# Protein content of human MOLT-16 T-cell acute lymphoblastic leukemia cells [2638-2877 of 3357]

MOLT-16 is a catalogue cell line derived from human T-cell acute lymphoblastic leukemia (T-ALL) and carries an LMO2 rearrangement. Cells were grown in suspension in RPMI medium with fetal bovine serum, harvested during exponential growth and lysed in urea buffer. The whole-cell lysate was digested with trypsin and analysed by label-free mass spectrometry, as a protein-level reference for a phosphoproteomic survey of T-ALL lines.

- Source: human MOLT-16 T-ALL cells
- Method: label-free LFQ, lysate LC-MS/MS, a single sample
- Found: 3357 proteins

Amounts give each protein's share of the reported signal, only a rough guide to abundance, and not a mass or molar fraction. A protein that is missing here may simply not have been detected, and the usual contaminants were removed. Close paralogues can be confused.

ZFAND6 (AN1-type zinc finger protein 6) [Q6FIF0]: 14 ppm; CHMP1A (Charged multivesicular body protein 1a) [Q9HD42]: 14 ppm; ERCC6L (DNA excision repair protein ERCC-6-like) [Q2NKX8]: 14 ppm; CCNA2 (Cyclin-A2) [P20248]: 14 ppm; PIGS (GPI-anchor transamidase component PIGS) [Q96S52]: 14 ppm; DHCR24 (Delta(24)-sterol reductase) [Q15392]: 14 ppm; NDUFB6 (NADH dehydrogenase [ubiquinone] 1 beta subcomplex subunit 6) [O95139]: 14 ppm; RCL1 (RNA 3'-terminal phosphate cyclase-like protein) [Q9Y2P8]: 14 ppm; OARD1 (ADP-ribose glycohydrolase OARD1) [Q9Y530]: 14 ppm; AHCTF1 (Protein ELYS) [Q8WYP5]: 14 ppm; AK6 (Adenylate kinase isoenzyme 6) [Q9Y3D8]: 14 ppm.
USP24 (Ubiquitin carboxyl-terminal hydrolase 24) [Q9UPU5]: 14 ppm; CCDC97 (Coiled-coil domain-containing protein 97) [Q96F63]: 14 ppm; RAP2B/RAP2A (Ras-related protein Rap-2b) [P61225]: 14 ppm; ANKRD17 (Ankyrin repeat domain-containing protein 17) [O75179]: 14 ppm; MIS18A (Protein Mis18-alpha) [Q9NYP9]: 14 ppm; ANAPC7 (Anaphase-promoting complex subunit 7) [Q9UJX3]: 14 ppm; TACC1 (Transforming acidic coiled-coil-containing protein 1) [O75410]: 14 ppm; NFYC (Nuclear transcription factor Y subunit gamma) [Q13952]: 14 ppm; TBC1D10C (Carabin) [Q8IV04]: 14 ppm; ATRX (Transcriptional regulator ATRX) [P46100]: 14 ppm; GAMT (Guanidinoacetate N-methyltransferase) [Q14353]: 14 ppm.
NDUFA7 (NADH dehydrogenase [ubiquinone] 1 alpha subcomplex subunit 7) [O95182]: 14 ppm; FYB1 (FYN-binding protein 1) [O15117]: 14 ppm; ARMC6 (Armadillo repeat-containing protein 6) [Q6NXE6]: 14 ppm; CCNK (Cyclin-K) [O75909]: 14 ppm; KAT8 (Histone acetyltransferase KAT8) [Q9H7Z6]: 14 ppm; ARMC1 (Armadillo repeat-containing protein 1) [Q9NVT9]: 14 ppm; OTULIN (Ubiquitin thioesterase otulin) [Q96BN8]: 14 ppm; SGPL1 (Sphingosine-1-phosphate lyase 1) [O95470]: 14 ppm; TMEM43 (Transmembrane protein 43) [Q9BTV4]: 14 ppm; MED15 (Mediator of RNA polymerase II transcription subunit 15) [Q96RN5]: 14 ppm; TMA7 (Translation machinery-associated protein 7) [Q9Y2S6]: 14 ppm.
PCYT2 (Ethanolamine-phosphate cytidylyltransferase) [Q99447]: 14 ppm; IFT25 (Intraflagellar transport protein 25 homolog) [Q9Y547]: 13 ppm; AP3S1 (AP-3 complex subunit sigma-1) [Q92572]: 13 ppm; ARHGAP25 (Rho GTPase-activating protein 25) [P42331]: 13 ppm; EIPR1 (EARP and GARP complex-interacting protein 1) [Q53HC9]: 13 ppm; SMPD4 (Sphingomyelin phosphodiesterase 4) [Q9NXE4]: 13 ppm; ALAD (Delta-aminolevulinic acid dehydratase) [P13716]: 13 ppm; PIK3AP1 (Phosphoinositide 3-kinase adapter protein 1) [Q6ZUJ8]: 13 ppm; SELENOF (Selenoprotein F) [O60613]: 13 ppm; MRPL2 (Large ribosomal subunit protein uL2m) [Q5T653]: 13 ppm; NCSTN (Nicastrin) [Q92542]: 13 ppm.
CIP2A (Protein CIP2A) [Q8TCG1]: 13 ppm; WDR11 (WD repeat-containing protein 11) [Q9BZH6]: 13 ppm; YJU2 (Splicing factor YJU2) [Q9BW85]: 13 ppm; ACADS (Short-chain specific acyl-CoA dehydrogenase, mitochondrial) [P16219]: 13 ppm; CKAP2 (Cytoskeleton-associated protein 2) [Q8WWK9]: 13 ppm; CUL4B (Cullin-4B) [Q13620]: 13 ppm; SRR (Serine racemase) [Q9GZT4]: 13 ppm; TRIM65 (E3 ubiquitin-protein ligase TRIM65) [Q6PJ69]: 13 ppm; TNFAIP8 (Tumor necrosis factor alpha-induced protein 8) [O95379]: 13 ppm; GTF2E2 (Transcription initiation factor IIE subunit beta) [P29084]: 13 ppm; HOOK3 (Protein Hook homolog 3) [Q86VS8]: 13 ppm.
MAP1S (Microtubule-associated protein 1S) [Q66K74]: 13 ppm; GTF2E1 (General transcription factor IIE subunit 1) [P29083]: 13 ppm; SUMF2 (Inactive C-alpha-formylglycine-generating enzyme 2) [Q8NBJ7]: 13 ppm; NAA25 (N-alpha-acetyltransferase 25, NatB auxiliary subunit) [Q14CX7]: 13 ppm; ACSS1 (Acetyl-coenzyme A synthetase 2-like, mitochondrial) [Q9NUB1]: 13 ppm; HGH1 (Protein HGH1 homolog) [Q9BTY7]: 13 ppm; SLC30A7 (Zinc transporter 7) [Q8NEW0]: 13 ppm; ATL2 (Atlastin-2) [Q8NHH9]: 13 ppm; INTS14 (Integrator complex subunit 14) [Q96SY0]: 13 ppm; HMGCL (Hydroxymethylglutaryl-CoA lyase, mitochondrial) [P35914]: 13 ppm; TXLNG (Gamma-taxilin) [Q9NUQ3]: 13 ppm.
DYNC1LI2 (Cytoplasmic dynein 1 light intermediate chain 2) [O43237]: 13 ppm; ABCF3 (ATP-binding cassette sub-family F member 3) [Q9NUQ8]: 13 ppm; PLEKHF1 (Pleckstrin homology domain-containing family F member 1) [Q96S99]: 13 ppm; RPE/RPEL1 (Ribulose-phosphate 3-epimerase) [Q96AT9]: 13 ppm; RBM42 (RNA-binding protein 42) [Q9BTD8]: 13 ppm; PTDSS1 (Phosphatidylserine synthase 1) [P48651]: 13 ppm; LPCAT2 (Lysophosphatidylcholine acyltransferase 2) [Q7L5N7]: 13 ppm; QTRT2 (Queuine tRNA-ribosyltransferase accessory subunit 2) [Q9H974]: 13 ppm; LAT (Linker for activation of T-cells family member 1) [O43561]: 13 ppm; ABR (Active breakpoint cluster region-related protein) [Q12979]: 13 ppm; RABGAP1/RABGAP1L (Rab GTPase-activating protein 1) [Q9Y3P9]: 13 ppm.
HEATR3 (HEAT repeat-containing protein 3) [Q7Z4Q2]: 13 ppm; RRP8 (Ribosomal RNA-processing protein 8) [O43159]: 13 ppm; NFS1 (Cysteine desulfurase) [Q9Y697]: 13 ppm; MRPL18 (Large ribosomal subunit protein uL18m) [Q9H0U6]: 13 ppm; CDC123 (Translation initiation factor eIF2 assembly protein) [O75794]: 13 ppm; UBE2Z (Ubiquitin-conjugating enzyme E2 Z) [Q9H832]: 13 ppm; FPGS (Folylpolyglutamate synthase, mitochondrial) [Q05932]: 13 ppm; MLH1 (DNA mismatch repair protein Mlh1) [P40692]: 13 ppm; MVD (Diphosphomevalonate decarboxylase) [P53602]: 13 ppm; UBE2G1 (Ubiquitin-conjugating enzyme E2 G1) [P62253]: 13 ppm; OTUD6B (Deubiquitinase OTUD6B) [Q8N6M0]: 13 ppm.
EXOC5 (Exocyst complex component 5) [O00471]: 12 ppm; POLR1G (DNA-directed RNA polymerase I subunit RPA34) [O15446]: 12 ppm; HERC4 (Probable E3 ubiquitin-protein ligase HERC4) [Q5GLZ8]: 12 ppm; OSBPL9 (Oxysterol-binding protein-related protein 9) [Q96SU4]: 12 ppm; TPRKB (EKC/KEOPS complex subunit TPRKB) [Q9Y3C4]: 12 ppm; PSD4 (PH and SEC7 domain-containing protein 4) [Q8NDX1]: 12 ppm; ZC3H7B (Zinc finger CCCH domain-containing protein 7B) [Q9UGR2]: 12 ppm; WAC (WW domain-containing adapter protein with coiled-coil) [Q9BTA9]: 12 ppm; WDR48 (WD repeat-containing protein 48) [Q8TAF3]: 12 ppm; VCPIP1 (Deubiquitinating protein VCPIP1) [Q96JH7]: 12 ppm; WDR4 (tRNA (guanine-N(7)-)-methyltransferase non-catalytic subunit WDR4) [P57081]: 12 ppm.
SYF2 (Pre-mRNA-splicing factor SYF2) [O95926]: 12 ppm; SUPV3L1 (ATP-dependent RNA helicase SUPV3L1, mitochondrial) [Q8IYB8]: 12 ppm; TUBGCP2 (Gamma-tubulin complex component 2) [Q9BSJ2]: 12 ppm; BRD4 (Bromodomain-containing protein 4) [O60885]: 12 ppm; SRA1 (Steroid receptor RNA activator 1) [Q9HD15]: 12 ppm; DGKZ/DGKI (Diacylglycerol kinase zeta) [Q13574]: 12 ppm; MRPL38 (Large ribosomal subunit protein mL38) [Q96DV4]: 12 ppm; CHD1 (Chromodomain-helicase-DNA-binding protein 1) [O14646]: 12 ppm; NT5C3A (Cytosolic 5'-nucleotidase 3A) [Q9H0P0]: 12 ppm; DOHH (Deoxyhypusine hydroxylase) [Q9BU89]: 12 ppm; SAMSN1/SASH1 (SAM domain-containing protein SAMSN-1) [Q9NSI8]: 12 ppm.
GABARAPL2/GABARAPL1 (Gamma-aminobutyric acid receptor-associated protein-like 2) [P60520]: 12 ppm; CMC2 (COX assembly mitochondrial protein 2 homolog) [Q9NRP2]: 12 ppm; NGDN (Neuroguidin) [Q8NEJ9]: 12 ppm; PHIP (PH-interacting protein) [Q8WWQ0]: 12 ppm; NUBP2 (Cytosolic Fe-S cluster assembly factor NUBP2) [Q9Y5Y2]: 12 ppm; SCML2 (Sex comb on midleg-like protein 2) [Q9UQR0]: 12 ppm; WDR46 (WD repeat-containing protein 46) [O15213]: 12 ppm; UBL4A (Ubiquitin-like protein 4A) [P11441]: 12 ppm; DHX8 (ATP-dependent RNA helicase DHX8) [Q14562]: 12 ppm; ZNF428 (Zinc finger protein 428) [Q96B54]: 12 ppm; AKAP8L (A-kinase anchor protein 8-like) [Q9ULX6]: 12 ppm.
HVCN1 (Voltage-gated hydrogen channel 1) [Q96D96]: 12 ppm; BRI3BP/ARHGEF17 (BRI3-binding protein) [Q8WY22]: 12 ppm; RBM7 (RNA-binding protein 7) [Q9Y580]: 12 ppm; RBBP6 (E3 ubiquitin-protein ligase RBBP6) [Q7Z6E9]: 12 ppm; LPP (Lipoma-preferred partner) [Q93052]: 12 ppm; PDLIM2 (PDZ and LIM domain protein 2) [Q96JY6]: 12 ppm; ZC3HC1 (Zinc finger C3HC-type protein 1) [Q86WB0]: 12 ppm; UBR5 (E3 ubiquitin-protein ligase UBR5) [O95071]: 12 ppm; MPI (Mannose-6-phosphate isomerase) [P34949]: 12 ppm; CETN2/CETN1 (Centrin-2) [P41208]: 12 ppm; ABRAXAS2 (BRISC complex subunit Abraxas 2) [Q15018]: 12 ppm.
ADGRE5/ADGRE2 (Adhesion G protein-coupled receptor E5) [P48960]: 12 ppm; RUNX3 (Runt-related transcription factor 3) [Q13761]: 12 ppm; ELP3 (Elongator complex protein 3) [Q9H9T3]: 12 ppm; NELFB (Negative elongation factor B) [Q8WX92]: 12 ppm; MPC2 (Mitochondrial pyruvate carrier 2) [O95563]: 12 ppm; THEM6 (Protein THEM6) [Q8WUY1]: 12 ppm; SENP3 (Sentrin-specific protease 3) [Q9H4L4]: 12 ppm; DERL1 (Derlin-1) [Q9BUN8]: 12 ppm; ZCCHC3 (Zinc finger CCHC domain-containing protein 3) [Q9NUD5]: 12 ppm; EXOC1 (Exocyst complex component 1) [Q9NV70]: 12 ppm; NMI (N-myc-interactor) [Q13287]: 12 ppm.
IPO11 (Importin-11) [Q9UI26]: 12 ppm; DLGAP5 (Disks large-associated protein 5) [Q15398]: 12 ppm; CASP8 (Caspase-8) [Q14790]: 12 ppm; CDC27 (Cell division cycle protein 27 homolog) [P30260]: 12 ppm; HS2ST1 (Heparan sulfate 2-O-sulfotransferase 1) [Q7LGA3]: 12 ppm; PSPH (Phosphoserine phosphatase) [P78330]: 12 ppm; NUCKS1 (Nuclear ubiquitous casein and cyclin-dependent kinase substrate 1) [Q9H1E3]: 12 ppm; ITPK1 (Inositol-tetrakisphosphate 1-kinase) [Q13572]: 12 ppm; SPTLC2 (Serine palmitoyltransferase 2) [O15270]: 12 ppm; AURKA (Aurora kinase A) [O14965]: 12 ppm; AP1S1 (AP-1 complex subunit sigma-1A) [P61966]: 12 ppm.
DPF3 (Zinc finger protein DPF3) [Q92784]: 12 ppm; CWC22 (Pre-mRNA-splicing factor CWC22 homolog) [Q9HCG8]: 12 ppm; LSM1 (U6 snRNA-associated Sm-like protein LSm1) [O15116]: 12 ppm; YME1L1 (ATP-dependent zinc metalloprotease YME1L1) [Q96TA2]: 12 ppm; CCNT1 (Cyclin-T1) [O60563]: 12 ppm; SH2D2A (SH2 domain-containing protein 2A) [Q9NP31]: 12 ppm; IREB2 (Iron-responsive element-binding protein 2) [P48200]: 11 ppm; IRF2BP1 (Interferon regulatory factor 2-binding protein 1) [Q8IU81]: 11 ppm; UNC119B (Protein unc-119 homolog B) [A6NIH7]: 11 ppm; VPS18 (Vacuolar protein sorting-associated protein 18 homolog) [Q9P253]: 11 ppm; RBBP9 (Serine hydrolase RBBP9) [O75884]: 11 ppm.
SNX27 (Sorting nexin-27) [Q96L92]: 11 ppm; ZMYM2 (Zinc finger MYM-type protein 2) [Q9UBW7]: 11 ppm; USP22/USP27X/USP51 (Ubiquitin carboxyl-terminal hydrolase 22) [Q9UPT9]: 11 ppm; FAHD2A (Oxaloacetate tautomerase FAHD2A, mitochondrial) [Q96GK7]: 11 ppm; ACADSB (Short/branched chain specific acyl-CoA dehydrogenase, mitochondrial) [P45954]: 11 ppm; GYS1 (Glycogen [starch] synthase, muscle) [P13807]: 11 ppm; GMPPB (Mannose-1-phosphate guanylyltransferase catalytic subunit beta) [Q9Y5P6]: 11 ppm; ALG5 (Dolichyl-phosphate beta-glucosyltransferase) [Q9Y673]: 11 ppm; NVL (Nuclear valosin-containing protein-like) [O15381]: 11 ppm; CNOT10 (CCR4-NOT transcription complex subunit 10) [Q9H9A5]: 11 ppm; PUM2 (Pumilio homolog 2) [Q8TB72]: 11 ppm.
MRPS31 (Small ribosomal subunit protein mS31) [Q92665]: 11 ppm; SCRN2 (Secernin-2) [Q96FV2]: 11 ppm; WASHC2A/WASHC2C (WASH complex subunit 2A) [Q641Q2]: 11 ppm; FLI1 (Friend leukemia integration 1 transcription factor) [Q01543]: 11 ppm; BPTF (Nucleosome-remodeling factor subunit BPTF) [Q12830]: 11 ppm; ARPC1A (Actin-related protein 2/3 complex subunit 1A) [Q92747]: 11 ppm; RBM33 (RNA-binding protein 33) [Q96EV2]: 11 ppm; RABGGTB (Geranylgeranyl transferase type-2 subunit beta) [P53611]: 11 ppm; PPCS (Phosphopantothenate--cysteine ligase) [Q9HAB8]: 11 ppm; NFKBIB (NF-kappa-B inhibitor beta) [Q15653]: 11 ppm; PLS1 (Plastin-1) [Q14651]: 11 ppm.
SDF2 (Stromal cell-derived factor 2) [Q99470]: 11 ppm; GGA2 (ADP-ribosylation factor-binding protein GGA2) [Q9UJY4]: 11 ppm; SLC5A3 (Sodium/myo-inositol cotransporter) [P53794]: 11 ppm; L2HGDH (L-2-hydroxyglutarate dehydrogenase, mitochondrial) [Q9H9P8]: 11 ppm; BCKDHB (2-oxoisovalerate dehydrogenase subunit beta, mitochondrial) [P21953]: 11 ppm; STUB1 (E3 ubiquitin-protein ligase CHIP) [Q9UNE7]: 11 ppm; TMEM11 (Transmembrane protein 11, mitochondrial) [P17152]: 11 ppm; MRPS23 (Small ribosomal subunit protein mS23) [Q9Y3D9]: 11 ppm; PSME4 (Proteasome activator complex subunit 4) [Q14997]: 11 ppm; MRPL23 (Large ribosomal subunit protein uL23m) [Q16540]: 11 ppm; ZNF384 (Zinc finger protein 384) [Q8TF68]: 11 ppm.
DARS2 (Aspartate--tRNA ligase, mitochondrial) [Q6PI48]: 11 ppm; TTC38 (Tetratricopeptide repeat protein 38) [Q5R3I4]: 11 ppm; BUD13 (BUD13 homolog) [Q9BRD0]: 11 ppm; PIN4 (Peptidyl-prolyl cis-trans isomerase NIMA-interacting 4) [Q9Y237]: 11 ppm; COMMD2 (COMM domain-containing protein 2) [Q86X83]: 11 ppm; DRG2 (Developmentally-regulated GTP-binding protein 2) [P55039]: 11 ppm; GLMN (Glomulin) [Q92990]: 11 ppm; TMX4 (Thioredoxin-related transmembrane protein 4) [Q9H1E5]: 11 ppm; VIRMA (Protein virilizer homolog) [Q69YN4]: 11 ppm; STX4 (Syntaxin-4) [Q12846]: 11 ppm; OXA1L (Mitochondrial inner membrane protein OXA1L) [Q15070]: 11 ppm.
SPIN1/SPIN3 (Spindlin-1) [Q9Y657]: 11 ppm; ALKBH5 (RNA demethylase ALKBH5) [Q6P6C2]: 11 ppm; RSBN1 (Lysine-specific demethylase 9) [Q5VWQ0]: 11 ppm; STRN4 (Striatin-4) [Q9NRL3]: 11 ppm; TDP2 (Tyrosyl-DNA phosphodiesterase 2) [O95551]: 11 ppm; ZNF185 (Zinc finger protein 185) [O15231]: 11 ppm; INTS13 (Integrator complex subunit 13) [Q9NVM9]: 11 ppm; IMP4 (U3 small nucleolar ribonucleoprotein protein IMP4) [Q96G21]: 11 ppm; DNAJB6/DNAJB3/DNAJB8/… (DnaJ homolog subfamily B member 6) [O75190]: 11 ppm; SAP130 (Histone deacetylase complex subunit SAP130) [Q9H0E3]: 11 ppm; WDR44 (WD repeat-containing protein 44) [Q5JSH3]: 11 ppm.
MFF (Mitochondrial fission factor) [Q9GZY8]: 11 ppm; HIRIP3 (HIRA-interacting protein 3) [Q9BW71]: 11 ppm; TIMELESS (Protein timeless homolog) [Q9UNS1]: 11 ppm; SNX17 (Sorting nexin-17) [Q15036]: 11 ppm; CUSTOS (Protein CUSTOS) [Q96C57]: 11 ppm; COG6 (Conserved oligomeric Golgi complex subunit 6) [Q9Y2V7]: 11 ppm; SAAL1 (Protein SAAL1) [Q96ER3]: 11 ppm; CBS (Cystathionine beta-synthase) [P35520]: 11 ppm; MORC3 (MORC family CW-type zinc finger protein 3) [Q14149]: 11 ppm; CPLANE1 (Ciliogenesis and planar polarity effector 1) [Q9H799]: 11 ppm; FTH1 (Ferritin heavy chain) [P02794]: 11 ppm.
SAP30 (Histone deacetylase complex subunit SAP30) [O75446]: 11 ppm; ZNF830 (Zinc finger protein 830) [Q96NB3]: 11 ppm; TUT7 (Terminal uridylyltransferase 7) [Q5VYS8]: 11 ppm; TSEN15 (tRNA-splicing endonuclease subunit Sen15) [Q8WW01]: 11 ppm; PPP6R2 (Serine/threonine-protein phosphatase 6 regulatory subunit 2) [O75170]: 11 ppm; THAP11 (THAP domain-containing protein 11) [Q96EK4]: 11 ppm; RIDA (2-iminobutanoate/2-iminopropanoate deaminase) [P52758]: 11 ppm; YIF1B (Protein YIF1B) [Q5BJH7]: 11 ppm; TRMT1 (tRNA (guanine(26)-N(2))-dimethyltransferase) [Q9NXH9]: 11 ppm.